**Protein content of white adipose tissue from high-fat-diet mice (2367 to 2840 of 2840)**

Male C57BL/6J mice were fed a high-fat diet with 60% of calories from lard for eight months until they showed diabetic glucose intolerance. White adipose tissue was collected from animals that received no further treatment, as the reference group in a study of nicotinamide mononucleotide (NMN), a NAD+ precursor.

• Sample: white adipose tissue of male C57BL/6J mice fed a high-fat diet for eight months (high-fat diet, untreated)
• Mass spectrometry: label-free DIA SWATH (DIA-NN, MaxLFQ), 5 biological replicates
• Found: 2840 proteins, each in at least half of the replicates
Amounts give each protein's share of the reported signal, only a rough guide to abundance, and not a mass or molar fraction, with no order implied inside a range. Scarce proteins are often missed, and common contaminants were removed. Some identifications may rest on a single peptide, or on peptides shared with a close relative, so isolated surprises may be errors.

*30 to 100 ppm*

| symbol | name |
| --- | --- |
| Ankfy1 | Rabankyrin-5 |
| S100b | Protein S100-B |
| Sap18 | Histone deacetylase complex subunit SAP18 |

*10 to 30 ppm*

| gene | protein |
| --- | --- |
| Abce1 | ATP-binding cassette sub-family E member 1 |
| Acad11 | Acyl-CoA dehydrogenase family member 11 |
| Acap2 | Arf-GAP with coiled-coil, ANK repeat and PH domain-containing protein 2 |
| Ace | Angiotensin-converting enzyme |
| Acin1 | Apoptotic chromatin condensation inducer in the nucleus |
| Acp2 | Lysosomal acid phosphatase |
| Adgrf5 | Adhesion G protein-coupled receptor F5 |
| Ado | 2-aminoethanethiol dioxygenase |
| Adsl | Adenylosuccinate lyase |
| Afdn | Afadin |
| Agrn | Agrin |
| Aida | Axin interactor, dorsalization-associated protein |
| Akr1d1 | Aldo-keto reductase family 1 member D1 |
| Amy2 |  |
| Ank1 | Ankyrin-1 |
| Ankrd17 | Ankyrin repeat domain-containing protein 17 |
| Anxa8 | Annexin A8 |
| Ap3s1 | AP-3 complex subunit sigma-1 |
| Api5 | Apoptosis inhibitor 5 |
| Apobr | Apolipoprotein B receptor |
| App | Amyloid-beta precursor protein |
| Appl2 | DCC-interacting protein 13-beta |
| Arfgap1 | ADP-ribosylation factor GTPase-activating protein 1 |
| Arfip1 | Arfaptin-1 |
| Arhgap12 | Rho GTPase-activating protein 12 |
| Arhgap45 | Rho GTPase-activating protein 45 |
| Arhgef1 | Rho guanine nucleotide exchange factor 1 |
| Arl1 | ADP-ribosylation factor-like protein 1 |
| Arpp19 | cAMP-regulated phosphoprotein 19 |
| Aspdh | Aspartate dehydrogenase domain-containing protein |
| Atp1b1 | Sodium/potassium-transporting ATPase subunit beta-1 |
| Atp1b3 | Sodium/potassium-transporting ATPase subunit beta-3 |
| Atp2a2 | Sarcoplasmic/endoplasmic reticulum calcium ATPase 2 |
| Atp5if1 | ATPase inhibitor, mitochondrial |
| Atp6v1h | V-type proton ATPase subunit H |
| Atxn10 | Ataxin-10 |
| Babam1 | BRISC and BRCA1-A complex member 1 |
| Baiap2 | BAR/IMD domain-containing adapter protein 2 |
| Basp1 | Brain acid soluble protein 1 |
| Bcas2 | Pre-mRNA-splicing factor SPF27 |
| Bche | Cholinesterase |
| Bclaf1 | Bcl-2-associated transcription factor 1 |
| Bicd2 | Protein bicaudal D homolog 2 |
| Bin2 | Bridging integrator 2 |
| Blnk | B-cell linker protein |
| Brcc3 | Lys-63-specific deubiquitinase BRCC36 |
| Btd | Biotinidase |
| C5 | Complement C5 |
| Cab39 | Calcium-binding protein 39 |
| Cand1 | Cullin-associated NEDD8-dissociated protein 1 |
| Capn1 | Calpain-1 catalytic subunit |
| Cbfb | Core-binding factor subunit beta |
| Cbs | Cystathionine beta-synthase |
| Ccar2 | Cell cycle and apoptosis regulator protein 2 |
| Ccdc25 | Coiled-coil domain-containing protein 25 |
| Ccdc50 | Coiled-coil domain-containing protein 50 |
| Ccl6 | C-C motif chemokine 6 |
| Cd200 | OX-2 membrane glycoprotein |
| Cdc42bpb | Serine/threonine-protein kinase MRCK beta |
| Cdkn2aip | CDKN2A-interacting protein |
| Cela1 | Chymotrypsin-like elastase family member 1 |
| Cela2a | Chymotrypsin-like elastase family member 2A |
| Cep170 | Centrosomal protein of 170 kDa |
| Ces2e | Pyrethroid hydrolase Ces2e |
| Cfdp1 | Craniofacial development protein 1 |
| Chmp2b | Charged multivesicular body protein 2b |
| Ciao1 | Probable cytosolic iron-sulfur protein assembly protein CIAO1 |
| Cisd3 | CDGSH iron-sulfur domain-containing protein 3, mitochondrial |
| Clic5 | Chloride intracellular channel protein 5 |
| Cluh | Clustered mitochondria protein homolog |
| Cmc1 | COX assembly mitochondrial protein homolog |
| Cnp | 2',3'-cyclic-nucleotide 3'-phosphodiesterase |
| Col4a3 | Collagen alpha-3(IV) chain |
| Commd1 | COMM domain-containing protein 1 |
| Copb1 | Coatomer subunit beta |
| Copg2 | Coatomer subunit gamma-2 |
| Cops2 | COP9 signalosome complex subunit 2 |
| Coq6 | Ubiquinone biosynthesis monooxygenase COQ6, mitochondrial |
| Coq7 | NADPH-dependent 3-demethoxyubiquinone 3-hydroxylase, mitochondrial |
| Cpped1 | Serine/threonine-protein phosphatase CPPED1 |
| Cryab | Alpha-crystallin B chain |
| Cryzl1 | Quinone oxidoreductase-like protein 1 |
| Cse1l | Exportin-2 |
| Csnk2b | Casein kinase II subunit beta |
| Csrp2 | Cysteine and glycine-rich protein 2 |
| Ctnnb1 | Catenin beta-1 |
| Cyp4b1 | Cytochrome P450 4B1 |
| Dap | Death-associated protein 1 |
| Dcps | m7GpppX diphosphatase |
| Ddx42 | ATP-dependent RNA helicase DDX42 |
| Dennd4c | DENN domain-containing protein 4C |
| Derpc | Decreased expression in renal and prostate cancer protein |
| Dhrs11 | Dehydrogenase/reductase SDR family member 11 |
| Dhx15 | ATP-dependent RNA helicase DHX15 |
| Dlgap4 | Disks large-associated protein 4 |
| Dnah17 | Dynein axonemal heavy chain 17 |
| Dnajb2 | DnaJ homolog subfamily B member 2 |
| Dpp3 | Dipeptidyl peptidase 3 |
| Dpyd | Dihydropyrimidine dehydrogenase [NADP(+)] |
| Drg1 | Developmentally-regulated GTP-binding protein 1 |
| Dynll1 | Dynein light chain 1, cytoplasmic |
| Dynlt3 | Dynein light chain Tctex-type 3 |
| Ecpas | Proteasome adapter and scaffold protein ECM29 |
| Eef1a2 | Elongation factor 1-alpha 2 |
| Efl1 | Elongation factor-like GTPase 1 |
| Eif1 | Eukaryotic translation initiation factor 1 |
| Eif1a | Eukaryotic translation initiation factor 1A |
| Eif3e | Eukaryotic translation initiation factor 3 subunit E |
| Eif4e3 | Eukaryotic translation initiation factor 4E type 3 |
| Emc1 | ER membrane protein complex subunit 1 |
| Emilin1 | EMILIN-1 |
| Emilin2 | EMILIN-2 |
| Enoph1 | Enolase-phosphatase E1 |
| Epdr1 | Mammalian ependymin-related protein 1 |
| Epn1 | Epsin-1 |
| Eps8 | Epidermal growth factor receptor kinase substrate 8 |
| Ermp1 | Endoplasmic reticulum metallopeptidase 1 |
| Exoc7 | Exocyst complex component 7 |
| Exosc1 | Exosome complex component CSL4 |
| Exosc4 | Exosome complex component RRP41 |
| F13b | Coagulation factor XIII B chain |
| Fabp7 | Fatty acid-binding protein, brain |
| Fam114a2 | Protein FAM114A2 |
| Fam98b | Protein FAM98B |
| Far1 | Fatty acyl-CoA reductase 1 |
| Fblim1 | Filamin-binding LIM protein 1 |
| Fbln2 | Fibulin-2 |
| Fcgr2 | Low affinity immunoglobulin gamma Fc region receptor II |
| Fcho2 | F-BAR domain only protein 2 |
| Fdps | Farnesyl pyrophosphate synthase |
| Fen1 | Flap endonuclease 1 |
| Flii | Protein flightless-1 homolog |
| Fnbp1 | Formin-binding protein 1 |
| Folh1 | Glutamate carboxypeptidase 2 |
| Folr2 | Folate receptor beta |
| Frg1 | Protein FRG1 |
| Fuca1 | Tissue alpha-L-fucosidase |
| Fyb1 | FYN-binding protein 1 |
| Gabpa | GA-binding protein alpha chain |
| Gak | Cyclin-G-associated kinase |
| Galns | N-acetylgalactosamine-6-sulfatase |
| Gar1 | H/ACA ribonucleoprotein complex subunit 1 |
| Gas7 | Growth arrest-specific protein 7 |
| Gatad2a | Transcriptional repressor p66 alpha |
| Gba |  |
| Gcat | 2-amino-3-ketobutyrate coenzyme A ligase, mitochondrial |
| Gigyf2 | GRB10-interacting GYF protein 2 |
| Git2 | ARF GTPase-activating protein GIT2 |
| Glyr1 | Cytokine-like nuclear factor N-PAC |
| Gnb4 | Guanine nucleotide-binding protein subunit beta-4 |
| Gng5 | Guanine nucleotide-binding protein G(I)/G(S)/G(O) subunit gamma-5 |
| Gopc | Golgi-associated PDZ and coiled-coil motif-containing protein |
| Gp1ba | Platelet glycoprotein Ib alpha chain |
| Gripap1 | GRIP1-associated protein 1 |
| Grk2 | Beta-adrenergic receptor kinase 1 |
| Gstm3 | Glutathione S-transferase Mu 3 |
| Gstt3 | Glutathione S-transferase theta-3 |
| Gtf2f1 | General transcription factor IIF subunit 1 |
| Gtf2i | General transcription factor II-I |
| Gtpbp1 | GTP-binding protein 1 |
| Hfe | Hereditary hemochromatosis protein homolog |
| Hk2 | Hexokinase-2 |
| Hmgcs1 | Hydroxymethylglutaryl-CoA synthase, cytoplasmic |
| Hnrnpll | Heterogeneous nuclear ribonucleoprotein L-like |
| Homer3 | Homer protein homolog 3 |
| Htra1 | Serine protease HTRA1 |
| Icam1 | Intercellular adhesion molecule 1 |
| Ighv1-61 | Ig heavy chain V region 3 |
| Ilf2 | Interleukin enhancer-binding factor 2 |
| Ilf3 | Interleukin enhancer-binding factor 3 |
| Ina | Alpha-internexin |
| Itga5 | Integrin alpha-5 |
| Khdrbs1 | KH domain-containing, RNA-binding, signal transduction-associated protein 1 |
| Kif2a | Kinesin-like protein KIF2A |
| Kpna4 | Importin subunit alpha-3 |
| Larp4 | La-related protein 4 |
| Larp4b | La-related protein 4B |
| Lars1 | Leucine--tRNA ligase, cytoplasmic |
| Ldb3 | LIM domain-binding protein 3 |
| Letm1 | Mitochondrial proton/calcium exchanger protein |
| Lgals12 | Galectin-12 |
| Lgals9 | Galectin-9 |
| Lmcd1 | LIM and cysteine-rich domains protein 1 |
| Loxl1 | Lysyl oxidase homolog 1 |
| Lpxn | Leupaxin |
| Lrmda | Leucine-rich melanocyte differentiation-associated protein |
| Lrrc25 | Leucine-rich repeat-containing protein 25 |
| Lsm12 | Protein LSM12 |
| Lztfl1 | Leucine zipper transcription factor-like protein 1 |
| Man2c1 | Alpha-mannosidase 2C1 |
| Map1b | Microtubule-associated protein 1B |
| Mapk14 | Mitogen-activated protein kinase 14 |
| Mapre2 | Microtubule-associated protein RP/EB family member 2 |
| Mcrip1 | Mapk-regulated corepressor-interacting protein 1 |
| Mecp2 | Methyl-CpG-binding protein 2 |
| Mesd | LRP chaperone MESD |
| Mfge8 | Lactadherin |
| Mgst3 | Glutathione S-transferase 3, mitochondrial |
| Micos13 | MICOS complex subunit MIC13 |
| Mios | GATOR2 complex protein MIOS |
| Mix23 | Protein MIX23 |
| Mmrn2 | Multimerin-2 |
| Mpdz | Multiple PDZ domain protein |
| Mprip | Myosin phosphatase Rho-interacting protein |
| Mrc2 | C-type mannose receptor 2 |
| Mrm3 | rRNA methyltransferase 3, mitochondrial |
| Mrpl17 | Large ribosomal subunit protein bL17m |
| Mrpl28 | Large ribosomal subunit protein bL28m |
| Mrpl38 | Large ribosomal subunit protein mL38 |
| Mrpl40 | Large ribosomal subunit protein mL40 |
| Mrpl49 | Large ribosomal subunit protein mL49 |
| Mrpl9 | Large ribosomal subunit protein bL9m |
| Mrps5 | Small ribosomal subunit protein uS5m |
| Mtdh | Protein LYRIC |
| Mtr | Methionine synthase |
| Mup1 | Major urinary protein 1 |
| Mup2 | Major urinary protein 2 |
| Myadm | Myeloid-associated differentiation marker |
| Myo18a | Unconventional myosin-XVIIIa |
| Myo1e | Unconventional myosin-Ie |
| N6amt1 |  |
| Naalad2 | N-acetylated-alpha-linked acidic dipeptidase 2 |
| Ncf2 | Neutrophil cytosol factor 2 |
| Ncf4 | Neutrophil cytosol factor 4 |
| Nck2 | Cytoplasmic protein NCK2 |
| Ncoa5 | Nuclear receptor coactivator 5 |
| Ndufb3 | NADH dehydrogenase [ubiquinone] 1 beta subcomplex subunit 3 |
| Ndufb7 | NADH dehydrogenase [ubiquinone] 1 beta subcomplex subunit 7 |
| Nek7 | Serine/threonine-protein kinase Nek7 |
| Nfatc2 | Nuclear factor of activated T-cells, cytoplasmic 2 |
| Nif3l1 | NIF3-like protein 1 |
| Nisch | Nischarin |
| Nme3 | Nucleoside diphosphate kinase 3 |
| Nmnat3 | Nicotinamide/nicotinic acid mononucleotide adenylyltransferase 3 |
| Npm3 | Nucleoplasmin-3 |
| Nrbp1 | Nuclear receptor-binding protein |
| Nsdhl | Sterol-4-alpha-carboxylate 3-dehydrogenase, decarboxylating |
| Nsun2 | RNA cytosine C(5)-methyltransferase NSUN2 |
| Nt5c3a | Cytosolic 5'-nucleotidase 3A |
| Nubp2 | Cytosolic Fe-S cluster assembly factor NUBP2 |
| Nubpl | Iron-sulfur cluster transfer protein NUBPL |
| Nucks1 | Nuclear ubiquitous casein and cyclin-dependent kinase substrate 1 |
| Nudt13 | NAD(P)H pyrophosphatase NUDT13, mitochondrial |
| Nudt19 | Acyl-coenzyme A diphosphatase NUDT19 |
| Nudt4 | Diphosphoinositol polyphosphate phosphohydrolase 2 |
| Nup214 | Nuclear pore complex protein Nup214 |
| Nup50 | Nuclear pore complex protein Nup50 |
| Nup98 | Nuclear pore complex protein Nup98-Nup96 |
| Osbp | Oxysterol-binding protein 1 |
| P2rx4 | P2X purinoceptor 4 |
| P4ha2 | Prolyl 4-hydroxylase subunit alpha-2 |
| Pacsin3 | Protein kinase C and casein kinase II substrate protein 3 |
| Papss2 | Bifunctional 3'-phosphoadenosine 5'-phosphosulfate synthase 2 |
| Parp1 | Poly [ADP-ribose] polymerase 1 |
| Pbld1 | Phenazine biosynthesis-like domain-containing protein 1 |
| Pcp4 | Calmodulin regulator protein PCP4 |
| Pdk4 | [Pyruvate dehydrogenase (acetyl-transferring)] kinase isozyme 4, mitochondrial |
| Pdlim3 | PDZ and LIM domain protein 3 |
| Pdzk1 | Na(+)/H(+) exchange regulatory cofactor NHE-RF3 |
| Pex5 | Peroxisomal targeting signal 1 receptor |
| Phf5a | PHD finger-like domain-containing protein 5A |
| Phyh | Phytanoyl-CoA dioxygenase, peroxisomal |
| Pi16 | Peptidase inhibitor 16 |
| Pigr | Polymeric immunoglobulin receptor |
| Pip4k2a | Phosphatidylinositol 5-phosphate 4-kinase type-2 alpha |
| Pla2g7 | Platelet-activating factor acetylhydrolase |
| Plp2 | Proteolipid protein 2 |
| Pnpt1 | Polyribonucleotide nucleotidyltransferase 1, mitochondrial |
| Poldip3 | Polymerase delta-interacting protein 3 |
| Polr2a | DNA-directed RNA polymerase II subunit RPB1 |
| Polr2c | DNA-directed RNA polymerase II subunit RPB3 |
| Polr2e | DNA-directed RNA polymerases I, II, and III subunit RPABC1 |
| Ppif | Peptidyl-prolyl cis-trans isomerase F, mitochondrial |
| Ppm1g | Protein phosphatase 1G |
| Ppp1r12b | Protein phosphatase 1 regulatory subunit 12B |
| Ppp1r14b | Protein phosphatase 1 regulatory subunit 14B |
| Ppp1r2 | Protein phosphatase inhibitor 2 |
| Ppp1r9b | Neurabin-2 |
| Ppp2r5a | Serine/threonine-protein phosphatase 2A 56 kDa regulatory subunit alpha isoform |
| Ppp6c | Serine/threonine-protein phosphatase 6 catalytic subunit |
| Prcp | Lysosomal Pro-X carboxypeptidase |
| Preb | Guanine nucleotide-exchange factor SEC12 |
| Prg2 | Bone marrow proteoglycan |
| Prg4 | Proteoglycan 4 |
| Prkacb | cAMP-dependent protein kinase catalytic subunit beta |
| Prodh | Proline dehydrogenase 1, mitochondrial |
| Prpf31 | U4/U6 small nuclear ribonucleoprotein Prp31 |
| Prpf4 | U4/U6 small nuclear ribonucleoprotein Prp4 |
| Prph | Peripherin |
| Prrc2a | Protein PRRC2A |
| Prrc2c | Protein PRRC2C |
| Psmd6 | 26S proteasome non-ATPase regulatory subunit 6 |
| Psme3 | Proteasome activator complex subunit 3 |
| Ptges2 | Prostaglandin E synthase 2 |
| Ptp4a1 | Protein tyrosine phosphatase type IVA 1 |
| Pyhin1 | Pyrin and HIN domain-containing protein 1 |
| Pym1 | Partner of Y14 and mago |
| Rab12 | Ras-related protein Rab-12 |
| Rab3il1 | Guanine nucleotide exchange factor for Rab-3A |
| Rabep2 | Rab GTPase-binding effector protein 2 |
| Rae1 | mRNA export factor |
| Ranbp2 | E3 SUMO-protein ligase RanBP2 |
| Rap1gds1 | Rap1 GTPase-GDP dissociation stimulator 1 |
| Rbbp4 | Histone-binding protein RBBP4 |
| Rbm10 |  |
| Rbm22 | Pre-mRNA-splicing factor RBM22 |
| Rbms1 | RNA-binding motif, single-stranded-interacting protein 1 |
| Rbp7 | Retinoid-binding protein 7 |
| Relch | RAB11-binding protein RELCH |
| Rheb | GTP-binding protein Rheb |
| Rhog | Rho-related GTP-binding protein RhoG |
| Rnf114 | E3 ubiquitin-protein ligase RNF114 |
| Ropn1l | Ropporin-1-like protein |
| Rpl15 | Large ribosomal subunit protein eL15 |
| Rpl22l1 | Ribosomal protein eL22-like 1 |
| Rpl24 | Large ribosomal subunit protein eL24 |
| Rpl28 | Large ribosomal subunit protein eL28 |
| Rpl29 | Large ribosomal subunit protein eL29 |
| Rpl36a | Large ribosomal subunit protein eL42 |
| Rpl37a | Large ribosomal subunit protein eL43 |
| Rras2 | Ras-related protein R-Ras2 |
| Rtn2 | Reticulon-2 |
| Rufy1 | RUN and FYVE domain-containing protein 1 |
| Rwdd1 | RWD domain-containing protein 1 |
| Saa1 | Serum amyloid A-1 protein |
| Sae1 | SUMO-activating enzyme subunit 1 |
| Sart1 | U4/U6.U5 tri-snRNP-associated protein 1 |
| Sash1 | SAM and SH3 domain-containing protein 1 |
| Scrn2 | Secernin-2 |
| Sdf2 | Stromal cell-derived factor 2 |
| Sdhaf2 | Succinate dehydrogenase assembly factor 2, mitochondrial |
| Serhl | Serine hydrolase-like protein |
| Serpina10 | Protein Z-dependent protease inhibitor |
| Serpina3c | Serine protease inhibitor A3C |
| Serpine2 | Glia-derived nexin |
| Sf3a2 | Splicing factor 3A subunit 2 |
| Sf3b5 | Splicing factor 3B subunit 5 |
| Sh3pxd2b | SH3 and PX domain-containing protein 2B |
| Shtn1 | Shootin-1 |
| Sipa1 | Signal-induced proliferation-associated protein 1 |
| Skap2 | Src kinase-associated phosphoprotein 2 |
| Slc1a3 | Excitatory amino acid transporter 1 |
| Slc25a24 | Mitochondrial adenyl nucleotide antiporter SLC25A24 |
| Slc7a6os | Probable RNA polymerase II nuclear localization protein SLC7A6OS |
| Slfn5 | Schlafen family member 5 |
| Smarcc2 | SWI/SNF complex subunit SMARCC2 |
| Smc3 | Structural maintenance of chromosomes protein 3 |
| Smu1 | WD40 repeat-containing protein SMU1 |
| Snap23 | Synaptosomal-associated protein 23 |
| Snrpc | U1 small nuclear ribonucleoprotein C |
| Snw1 | SNW domain-containing protein 1 |
| Srxn1 | Sulfiredoxin-1 |
| Stambp | STAM-binding protein |
| Stk24 | Serine/threonine-protein kinase 24 |
| Stx16 | Syntaxin-16 |
| Sumo2 | Small ubiquitin-related modifier 2 |
| Supt6h | Transcription elongation factor SPT6 |
| Susd2 | Sushi domain-containing protein 2 |
| Svep1 | Sushi, von Willebrand factor type A, EGF and pentraxin domain-containing protein 1 |
| Swap70 | Switch-associated protein 70 |
| Syn2 | Synapsin-2 |
| Sytl5 | Synaptotagmin-like protein 5 |
| Tacc1 | Transforming acidic coiled-coil-containing protein 1 |
| Taco1 | Translational activator of cytochrome c oxidase 1 |
| Tapbp | Tapasin |
| Tcof1 | Treacle protein |
| Tdrp | Testis development-related protein |
| Tfam | Transcription factor A, mitochondrial |
| Thnsl2 | Threonine synthase-like 2 |
| Thoc7 | THO complex subunit 7 homolog |
| Thy1 | Thy-1 membrane glycoprotein |
| Thyn1 | Thymocyte nuclear protein 1 |
| Timm10b | Mitochondrial import inner membrane translocase subunit Tim10 B |
| Timm44 | Mitochondrial import inner membrane translocase subunit TIM44 |
| Timm50 | Mitochondrial import inner membrane translocase subunit TIM50 |
| Tktl2 | Transketolase-like protein 2 |
| Tmsb10 | Thymosin beta-10 |
| Tnnc2 | Troponin C, skeletal muscle |
| Tnni2 | Troponin I, fast skeletal muscle |
| Tnnt3 | Troponin T, fast skeletal muscle |
| Trappc2l | Trafficking protein particle complex subunit 2-like protein |
| Trappc6b | Trafficking protein particle complex subunit 6B |
| Trex1 | Three-prime repair exonuclease 1 |
| Triobp | TRIO and F-actin-binding protein |
| Trnt1 | CCA tRNA nucleotidyltransferase 1, mitochondrial |
| Tsg101 | Tumor susceptibility gene 101 protein |
| Txn2 | Thioredoxin, mitochondrial |
| Txnip | Thioredoxin-interacting protein |
| Uba2 | SUMO-activating enzyme subunit 2 |
| Ube2a | Ubiquitin-conjugating enzyme E2 A |
| Ube2b | Ubiquitin-conjugating enzyme E2 B |
| Ube2f | NEDD8-conjugating enzyme UBE2F |
| Ube2g2 | Ubiquitin-conjugating enzyme E2 G2 |
| Ube2l6 | Ubiquitin/ISG15-conjugating enzyme E2 L6 |
| Uck1 | Uridine-cytidine kinase 1 |
| Ugt2b17 | UDP-glucuronosyltransferase 2B17 |
| Uroc1 | Urocanate hydratase |
| Uso1 | General vesicular transport factor p115 |
| Usp7 | Ubiquitin carboxyl-terminal hydrolase 7 |
| Vars1 | Valine--tRNA ligase |
| Vipas39 | Spermatogenesis-defective protein 39 homolog |
| Vkorc1 | Vitamin K epoxide reductase complex subunit 1 |
| Vps13c | Intermembrane lipid transfer protein VPS13C |
| Vta1 | Vacuolar protein sorting-associated protein VTA1 homolog |
| Vwa1 | von Willebrand factor A domain-containing protein 1 |
| Washc3 | WASH complex subunit 3 |
| Wdr91 | WD repeat-containing protein 91 |
| Xpnpep3 | Xaa-Pro aminopeptidase 3 |
| Ybx1 | Y-box-binding protein 1 |
| Ythdf3 | YTH domain-containing family protein 3 |
| Zbp1 | Z-DNA-binding protein 1 |
| Znf511 | Zinc finger protein 511 |
| Znf706 | Zinc finger protein 706 |

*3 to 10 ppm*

| gene | protein |
| --- | --- |
| Aldh18a1 | Delta-1-pyrroline-5-carboxylate synthase |
| Apob | Apolipoprotein B-100 |
| Arf2 | ADP-ribosylation factor 2 |
| Ces2a | Pyrethroid hydrolase Ces2a |
| Ciapin1 | Anamorsin |
| Clint1 | Clathrin interactor 1 |
| Commd5 | COMM domain-containing protein 5 |
| Cpsf7 | Cleavage and polyadenylation specificity factor subunit 7 |
| Deptor | DEP domain-containing mTOR-interacting protein |
| Dgat1 | Diacylglycerol O-acyltransferase 1 |
| Dock2 | Dedicator of cytokinesis protein 2 |
| Eif4g2 | Eukaryotic translation initiation factor 4 gamma 2 |
| Elane | Neutrophil elastase |
| Fam107b | Protein FAM107B |
| Fstl1 | Follistatin-related protein 1 |
| Fxr2 | RNA-binding protein FXR2 |
| Gcc1 | GRIP and coiled-coil domain-containing protein 1 |
| Gfm2 | Ribosome-releasing factor 2, mitochondrial |
| Glipr2 | Golgi-associated plant pathogenesis-related protein 1 |
| H2ax | Histone H2AX |
| Hypk | Huntingtin-interacting protein K |
| Ilkap | Integrin-linked kinase-associated serine/threonine phosphatase 2C |
| Impact | Protein IMPACT |
| Kcnab2 | Voltage-gated potassium channel subunit beta-2 |
| Lrrfip1 | Leucine-rich repeat flightless-interacting protein 1 |
| Manba | Beta-mannosidase |
| Mlst8 | Target of rapamycin complex subunit LST8 |
| Mpeg1 | Macrophage-expressed gene 1 protein |
| Nadk2 | NAD kinase 2, mitochondrial |
| Nmt1 | Glycylpeptide N-tetradecanoyltransferase 1 |
| Nrp1 | Neuropilin-1 |
| Nup43 | Nucleoporin Nup43 |
| Nxf1 | Nuclear RNA export factor 1 |
| Pdlim2 | PDZ and LIM domain protein 2 |
| Plcg2 | 1-phosphatidylinositol 4,5-bisphosphate phosphodiesterase gamma-2 |
| Pnn | Pinin |
| Ppp1r11 | E3 ubiquitin-protein ligase PPP1R11 |
| Procr | Endothelial protein C receptor |
| Prpf40a | Pre-mRNA-processing factor 40 homolog A |
| Pum3 | Pumilio homolog 3 |
| Pwp1 | Periodic tryptophan protein 1 homolog |
| Rbm8a | RNA-binding protein 8A |
| Septin1 | Septin-1 |
| Slain2 | SLAIN motif-containing protein 2 |
| Snx30 | Sorting nexin-30 |
| Ssu72 | RNA polymerase II subunit A C-terminal domain phosphatase SSU72 |
| Synj1 | Synaptojanin-1 |
| Tmod1 | Tropomodulin-1 |
| Top1 | DNA topoisomerase 1 |
| Tpsb2 | Tryptase beta-2 |
| Tubb2b | Tubulin beta-2B chain |
| Txndc9 | Thioredoxin domain-containing protein 9 |
| Usp4 | Ubiquitin carboxyl-terminal hydrolase 4 |
| Washc2 | WASH complex subunit 2 |
| Znf728 | Zinc finger protein 728 |

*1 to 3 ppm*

| gene name | protein |
| --- | --- |
| Dnaaf1 | Dynein axonemal assembly factor 1 |
| Srp68 | Signal recognition particle subunit SRP68 |
| Tes | Testin |